Title: gstal, glutathione transferase in Danio rerio

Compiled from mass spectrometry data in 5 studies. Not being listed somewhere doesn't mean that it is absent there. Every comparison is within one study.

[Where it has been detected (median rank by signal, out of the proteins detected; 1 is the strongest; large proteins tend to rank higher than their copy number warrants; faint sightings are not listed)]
larva: no. 210 of 6000 (1 study)
embryo: no. 820 of 7700 (1 study)
larval trunk: no. 1100 of 5700 (1 study)
sperm: no. 1500 of 4700 (1 study)

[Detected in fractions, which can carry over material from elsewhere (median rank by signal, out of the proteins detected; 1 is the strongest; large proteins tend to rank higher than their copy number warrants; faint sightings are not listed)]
lens, cortex: no. 52 of 1600 (1 study)
lens, nucleus: no. 83 of 1500 (1 study)